**Cystatin-B (CSTB), Sus scrofa**

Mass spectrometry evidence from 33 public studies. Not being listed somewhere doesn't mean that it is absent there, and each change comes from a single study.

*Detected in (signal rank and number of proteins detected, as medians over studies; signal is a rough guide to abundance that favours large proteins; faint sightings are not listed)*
• lung; no. 71 of 2800 (2 studies, 30 to 110)
• monocyte-derived macrophages (Sus scrofa with Suid alphaherpesvirus 1); no. 22 of 200 (1 study)
• monocyte-derived macrophages (Sus scrofa with African swine fever virus); no. 26 of 270 (1 study)
• monocyte-derived macrophages; no. 24 of 170 (1 study)
• lung; no. 230 of 4200 (2 studies, 230 to 240)
• lung lower lobe; no. 230 of 3200 (1 study)
• lung upper lobe; no. 270 of 2900 (1 study)
• proximal colon; no. 370 of 3500 (1 study)
• pancreatic ductal organoids; no. 620 of 8300 (1 study)
• airway leukocytes; no. 390 of 2400 (1 study)
• fermented sausage (Sus scrofa with Lactococcus lactis); no. 360 of 1900 (1 study)
• left atrium; no. 640 of 5200 (1 study)
• right atrium; no. 640 of 5200 (1 study)
• cerebral cortex; no. 640 of 4600 (1 study)
• right ventricle; no. 770 of 5000 (1 study)
• left ventricle; no. 800 of 5000 (1 study)
• liver; no. 740 of 3700 (2 studies, 690 to 790)
• cecum; no. 810 of 3500 (1 study)
• peripheral blood mononuclear cells; no. 740 of 2800 (1 study)
• retina; no. 350 of 610 (1 study)
• heart left ventricle; no. 750 of 2400 (2 studies, 660 to 840)
• endometrium; no. 1200 of 5100 (1 study)
• WSL cells; no. 1000 of 3300 (2 studies, 700 to 1300)
• heart; no. 890 of 2400 (1 study)
• pancreas; no. 1500 of 6500 (2 studies, 620 to 2300)
• caudate nucleus; no. 1400 of 5100 (1 study)
• sperm; no. 840 of 1800 (1 study)
• jejunum; no. 740 of 1300 (1 study)
• stomach pylorus; no. 1300 of 3000 (1 study)
• jejunum; no. 1500 of 3500 (1 study)
• vocal fold; no. 1000 of 1600 (1 study)
• longissimus dorsi muscle; no. 1800 of 5100 (1 study)
• skeletal muscle; no. 1100 of 1900 (2 studies, 500 to 1700)
• IPEC-J2 cells (Sus scrofa with Salmonella enterica); no. 1400 of 2100 (1 study)
• kidney; no. 1800 of 3300 (1 study)
• distal colon; no. 2000 of 3200 (1 study)
• anterior pituitary cells; no. 3000 of 6400 (1 study)
• pituitary gland; no. 3400 of 6400 (1 study)

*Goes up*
• African swine fever virus infection (24 h) vs mock infection, in monocyte-derived macrophages differentiated in culture from blood of domestic pigs: 2.1× (n=3)
• Duchenne muscular dystrophy model (DMD exon 52 deletion) vs wild type, in skeletal muscle (tibialis cranialis) of 3.5-month-old pigs: 1.7× (n=3)

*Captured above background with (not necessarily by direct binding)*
• VPS39-GFP pull-down vs GFP alone, uninfected, in anti-GFP pull-downs from porcine WSL lung-derived cells expressing VPS39-GFP vs anti-GFP pull-downs from porcine WSL lung-derived cells expressing GFP: quantified only in VPS39 mock (n=3)